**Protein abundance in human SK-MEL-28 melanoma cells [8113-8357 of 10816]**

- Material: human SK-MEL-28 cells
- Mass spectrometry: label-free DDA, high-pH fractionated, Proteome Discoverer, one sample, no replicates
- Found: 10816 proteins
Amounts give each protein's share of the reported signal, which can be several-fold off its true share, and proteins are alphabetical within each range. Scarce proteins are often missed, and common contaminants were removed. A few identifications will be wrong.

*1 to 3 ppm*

| gene | protein |
| --- | --- |
| ABCA3 | Phospholipid-transporting ATPase ABCA3 |
| ADAMTSL1 | ADAMTS-like protein 1 |
| AGBL1 | Cytosolic carboxypeptidase 4 |
| AGMAT | Guanidino acid hydrolase, mitochondrial |
| ALG8 | Dolichyl pyrophosphate Glc1Man9GlcNAc2 alpha-1,3-glucosyltransferase |
| APOLD1 | Apolipoprotein L domain-containing protein 1 |
| AREL1 | Apoptosis-resistant E3 ubiquitin protein ligase 1 |
| ARHGAP23 | Rho GTPase-activating protein 23 |
| ARL4C | ADP-ribosylation factor-like protein 4C |
| ARRDC1 | Arrestin domain-containing protein 1 |
| ARSD | Arylsulfatase D |
| ASB7 | Ankyrin repeat and SOCS box protein 7 |
| ASPHD1 | Aspartate beta-hydroxylase domain-containing protein 1 |
| ATF1 | Cyclic AMP-dependent transcription factor ATF-1 |
| ATG4A | Cysteine protease ATG4A |
| ATP2A3 | Sarcoplasmic/endoplasmic reticulum calcium ATPase 3 |
| ATP6V1B1 | V-type proton ATPase subunit B, kidney isoform |
| AVPI1 | Arginine vasopressin-induced protein 1 |
| BARHL2 | BarH-like 2 homeobox protein |
| BCL6 | B-cell lymphoma 6 protein |
| BHLHE40 | Class E basic helix-loop-helix protein 40 |
| BICRAL | BRD4-interacting chromatin-remodeling complex-associated protein-like |
| BORCS7 | BLOC-1-related complex subunit 7 |
| BSPRY | B box and SPRY domain-containing protein |
| CAMK2B | Calcium/calmodulin-dependent protein kinase type II subunit beta |
| CBARP | Voltage-dependent calcium channel beta subunit-associated regulatory protein |
| CBLC | E3 ubiquitin-protein ligase CBL-C |
| CCDC82 | Coiled-coil domain-containing protein 82 |
| CENATAC | Centrosomal AT-AC splicing factor |
| CENPS | Centromere protein S |
| CEP95 | Centrosomal protein of 95 kDa |
| CES2 | Cocaine esterase |
| CHL1 | Neural cell adhesion molecule L1-like protein |
| CHST13 | Carbohydrate sulfotransferase 13 |
| CLK2 | Dual specificity protein kinase CLK2 |
| COA8 | Cytochrome c oxidase assembly factor 8 |
| COL18A1 | Collagen alpha-1(XVIII) chain |
| COL2A1 | Collagen alpha-1(II) chain |
| COL4A2 | Collagen alpha-2(IV) chain |
| CORO2B | Coronin-2B |
| CPE | Carboxypeptidase E |
| CPEB1 | Cytoplasmic polyadenylation element-binding protein 1 |
| CPLANE1 | Ciliogenesis and planar polarity effector 1 |
| CREM | cAMP-responsive element modulator |
| CTC1 | CST complex subunit CTC1 |
| CXXC5 | CXXC-type zinc finger protein 5 |
| DCLK2 | Serine/threonine-protein kinase DCLK2 |
| DDX11 | ATP-dependent DNA helicase DDX11 |
| DEF8 | Differentially expressed in FDCP 8 homolog |
| DENND2D | DENN domain-containing protein 2D |
| DENND3 | DENN domain-containing protein 3 |
| DGCR2 | Integral membrane protein DGCR2/IDD |
| DIPK1B | Divergent protein kinase domain 1B |
| DPF1 | Zinc finger protein neuro-d4 |
| DTNA | Dystrobrevin alpha |
| DYNC2LI1 | Cytoplasmic dynein 2 light intermediate chain 1 |
| ELOVL7 | Very long chain fatty acid elongase 7 |
| EME1 | Structure-specific endonuclease subunit EME1 |
| EN1 | Homeobox protein engrailed-1 |
| ENTREP3 | Protein ENTREP3 |
| EPC2 | Enhancer of polycomb homolog 2 |
| EPM2AIP1 | EPM2A-interacting protein 1 |
| FAAH | Fatty-acid amide hydrolase 1 |
| FADS3 | Fatty acid desaturase 3 |
| FAM13A | Protein FAM13A |
| FAM200C | Protein FAM200C |
| FAM219B | Protein FAM219B |
| FAM221A | Protein FAM221A |
| FAM222B | Protein FAM222B |
| FAM89A | Protein FAM89A |
| FBLIM1 | Filamin-binding LIM protein 1 |
| FBXL3 | F-box/LRR-repeat protein 3 |
| FBXO17 | F-box only protein 17 |
| FBXO9 | F-box only protein 9 |
| FCHO1 | F-BAR domain only protein 1 |
| FGD1 | FYVE, RhoGEF and PH domain-containing protein 1 |
| FGD6 | FYVE, RhoGEF and PH domain-containing protein 6 |
| FGGY | FGGY carbohydrate kinase domain-containing protein |
| FOXO1 | Forkhead box protein O1 |
| FRK | Tyrosine-protein kinase FRK |
| GFOD1 | Glucose-fructose oxidoreductase domain-containing protein 1 |
| GLYCTK | Glycerate kinase |
| GPR39 | G-protein coupled receptor 39 |
| GPRIN3 | G protein-regulated inducer of neurite outgrowth 3 |
| GRAMD2B | GRAM domain-containing protein 2B |
| GSTM1 | Glutathione S-transferase Mu 1 |
| H3-3A | Histone H3.3 |
| HDGFL3 | Hepatoma-derived growth factor-related protein 3 |
| HES6 | Transcription cofactor HES-6 |
| HIC2 | Hypermethylated in cancer 2 protein |
| HIVEP1 | Zinc finger protein 40 |
| HLA-DQB1 | HLA class II histocompatibility antigen, DQ beta 1 chain |
| HOMER2 | Homer protein homolog 2 |
| IKZF2 | Zinc finger protein Helios |
| INTS15 | Integrator complex subunit 15 |
| JOSD2 | Josephin-2 |
| KAZN | Kazrin |
| KBTBD7 | Kelch repeat and BTB domain-containing protein 7 |
| KDM4C | Lysine-specific demethylase 4C |
| KLF5 | Krueppel-like factor 5 |
| KLHDC2 | Kelch domain-containing protein 2 |
| KLHL8 | Kelch-like protein 8 |
| KLK10 | Kallikrein-10 |
| KLRG2 | Killer cell lectin-like receptor subfamily G member 2 |
| LAMTOR4 | Ragulator complex protein LAMTOR4 |
| LARGE1 | Xylosyl- and glucuronyltransferase LARGE1 |
| LRRC20 | Leucine-rich repeat-containing protein 20 |
| LY75 | Lymphocyte antigen 75 |
| MANBAL | Protein MANBAL |
| MARK4 | MAP/microtubule affinity-regulating kinase 4 |
| MERTK | Tyrosine-protein kinase Mer |
| MFAP3 | Microfibril-associated glycoprotein 3 |
| MGP | Matrix Gla protein |
| MITD1 | MIT domain-containing protein 1 |
| MORC4 | MORC family CW-type zinc finger protein 4 |
| MRC2 | C-type mannose receptor 2 |
| MSANTD2 | Myb/SANT-like DNA-binding domain-containing protein 2 |
| MSANTD3 | Myb/SANT-like DNA-binding domain-containing protein 3 |
| MST1R | Macrophage-stimulating protein receptor |
| MTFR2 | Mitochondrial fission regulator 2 |
| MTHFD2L | Bifunctional methylenetetrahydrofolate dehydrogenase/cyclohydrolase 2, mitochondrial |
| MTRES1 | Mitochondrial transcription rescue factor 1 |
| MXI1 | Max-interacting protein 1 |
| MZT2A | Mitotic-spindle organizing protein 2A |
| NAA38 | N-alpha-acetyltransferase 38, NatC auxiliary subunit |
| NDUFAF8 | NADH dehydrogenase [ubiquinone] 1 alpha subcomplex assembly factor 8 |
| NFIL3 | Nuclear factor interleukin-3-regulated protein |
| NKAPD1 | Uncharacterized protein NKAPD1 |
| NKD1 | Protein naked cuticle homolog 1 |
| NPTX1 | Neuronal pentraxin-1 |
| NR2F6 | Nuclear receptor subfamily 2 group F member 6 |
| NTAQ1 | Protein N-terminal glutamine amidohydrolase |
| NUDT18 | 8-oxo-dGDP phosphatase NUDT18 |
| NUDT8 | Mitochondrial coenzyme A diphosphatase NUDT8 |
| PARP16 | Protein mono-ADP-ribosyltransferase PARP16 |
| PBX3 | Pre-B-cell leukemia transcription factor 3 |
| PCGF1 | Polycomb group RING finger protein 1 |
| PHYKPL | 5-phosphohydroxy-L-lysine phospho-lyase |
| PLBD1 | Phospholipase B-like 1 |
| POLI | DNA polymerase iota |
| PPM1D | Protein phosphatase 1D |
| PPP1R14A | Protein phosphatase 1 regulatory subunit 14A |
| PPP2R3C | Serine/threonine-protein phosphatase 2A regulatory subunit B'' subunit gamma |
| PPP2R5B | Serine/threonine-protein phosphatase 2A 56 kDa regulatory subunit beta isoform |
| PRDM16 | Histone-lysine N-methyltransferase PRDM16 |
| PTCD2 | Pentatricopeptide repeat-containing protein 2, mitochondrial |
| PWWP2A | PWWP domain-containing protein 2A |
| PWWP3A | PWWP domain-containing DNA repair factor 3A |
| RAB11FIP4 | Rab11 family-interacting protein 4 |
| RBBP8 | DNA endonuclease RBBP8 |
| RBKS | Ribokinase |
| RECK | Reversion-inducing cysteine-rich protein with Kazal motifs |
| RFXAP | Regulatory factor X-associated protein |
| RIN2 | Ras and Rab interactor 2 |
| RNF146 | E3 ubiquitin-protein ligase RNF146 |
| RNF168 | E3 ubiquitin-protein ligase RNF168 |
| RPP21 | Ribonuclease P protein subunit p21 |
| RUNDC1 | RUN domain-containing protein 1 |
| RXYLT1 | Ribitol-5-phosphate xylosyltransferase 1 |
| S100PBP | S100P-binding protein |
| SCMH1 | Polycomb protein SCMH1 |
| SDC3 | Syndecan-3 |
| SDC4 | Syndecan-4 |
| SDHAF2 | Succinate dehydrogenase assembly factor 2, mitochondrial |
| SDHAF4 | Succinate dehydrogenase assembly factor 4, mitochondrial |
| SDHD | Succinate dehydrogenase [ubiquinone] cytochrome b small subunit, mitochondrial |
| SEMA3C | Semaphorin-3C |
| SENP7 | Sentrin-specific protease 7 |
| SESN3 | Sestrin-3 |
| SGO1 | Shugoshin 1 |
| SH3BP5 | SH3 domain-binding protein 5 |
| SH3RF3 | E3 ubiquitin-protein ligase SH3RF3 |
| SIRT7 | NAD-dependent protein deacetylase sirtuin-7 |
| SLC25A33 | Solute carrier family 25 member 33 |
| SLC25A44 | Solute carrier family 25 member 44 |
| SLC39A8 | Metal cation symporter ZIP8 |
| SLC6A9 | Sodium- and chloride-dependent glycine transporter 1 |
| SMURF1 | E3 ubiquitin-protein ligase SMURF1 |
| SNAI2 | Zinc finger protein SNAI2 |
| SOCS6 | Suppressor of cytokine signaling 6 |
| SPATA33 | Spermatogenesis-associated protein 33 |
| SREBF1 | Sterol regulatory element-binding protein 1 |
| SULF2 | Extracellular sulfatase Sulf-2 |
| SYBU | Syntabulin |
| SYDE2 | Rho GTPase-activating protein SYDE2 |
| SYNPO | Synaptopodin |
| TBC1D12 | TBC1 domain family member 12 |
| TCEA2 | Transcription elongation factor A protein 2 |
| TCF3 | Transcription factor E2-alpha |
| TEAD3 | Transcriptional enhancer factor TEF-5 |
| TERF1 | Telomeric repeat-binding factor 1 |
| TFDP2 | Transcription factor Dp-2 |
| TICRR | Treslin |
| TJP3 | Tight junction protein ZO-3 |
| TLR3 | Toll-like receptor 3 |
| TMEM127 | Transmembrane protein 127 |
| TMEM175 | Endosomal/lysosomal proton channel TMEM175 |
| TMEM219 | Insulin-like growth factor-binding protein 3 receptor |
| TMEM260 | Protein O-mannosyl-transferase TMEM260 |
| TNFAIP1 | BTB/POZ domain-containing adapter for CUL3-mediated RhoA degradation protein 2 |
| TNKS2 | Poly [ADP-ribose] polymerase tankyrase-2 |
| TP53I11 | Tumor protein p53-inducible protein 11 |
| TPST1 | Protein-tyrosine sulfotransferase 1 |
| TRABD2A | Metalloprotease TIKI1 |
| TRERF1 | Transcriptional-regulating factor 1 |
| TRPT1 | tRNA 2'-phosphotransferase 1 |
| TTC12 | Tetratricopeptide repeat protein 12 |
| TTC8 | Tetratricopeptide repeat protein 8 |
| TUFT1 | Tuftelin |
| TVP23B | Golgi apparatus membrane protein TVP23 homolog B |
| UBE2E2 | Ubiquitin-conjugating enzyme E2 E2 |
| UBE2J2 | Ubiquitin-conjugating enzyme E2 J2 |
| UBE2L6 | Ubiquitin/ISG15-conjugating enzyme E2 L6 |
| UQCC6 | Ubiquinol-cytochrome c reductase complex assembly factor 6 |
| USP18 | Ubl carboxyl-terminal hydrolase 18 |
| VAMP5 | Vesicle-associated membrane protein 5 |
| WWC2 | Protein WWC2 |
| ZBTB17 | Zinc finger and BTB domain-containing protein 17 |
| ZC3H10 | Zinc finger CCCH domain-containing protein 10 |
| ZCCHC14 | Zinc finger CCHC domain-containing protein 14 |
| ZCCHC2 | Zinc finger CCHC domain-containing protein 2 |
| ZDHHC18 | Palmitoyltransferase ZDHHC18 |
| ZDHHC7 | Palmitoyltransferase ZDHHC7 |
| ZFPM2 | Zinc finger protein ZFPM2 |
| ZKSCAN4 | Zinc finger protein with KRAB and SCAN domains 4 |
| ZMAT5 | Zinc finger matrin-type protein 5 |
| ZMIZ1 | Zinc finger MIZ domain-containing protein 1 |
| ZNF16 | Zinc finger protein 16 |
| ZNF354A | Zinc finger protein 354A |
| ZNF394 | Zinc finger protein 394 |
| ZNF408 | Zinc finger protein 408 |
| ZNF576 | Zinc finger protein 576 |
| ZNF623 | Zinc finger protein 623 |
| ZNF655 | Zinc finger protein 655 |
| ZNF691 | Zinc finger protein 691 |
| ZNF699 | Zinc finger protein 699 |
| ZNF761 | Zinc finger protein 761 |
| ZNF776 | Zinc finger protein 776 |
| ZNF777 | Zinc finger protein 777 |
| ZNF850 | Zinc finger protein 850 |
| ZNF93 | Zinc finger protein 93 |
| ZSCAN25 | Zinc finger and SCAN domain-containing protein 25 |
| ZSCAN5A | Zinc finger and SCAN domain-containing protein 5A |
| ZSWIM9 | Uncharacterized protein ZSWIM9 |
| ZXDB | Zinc finger X-linked protein ZXDB |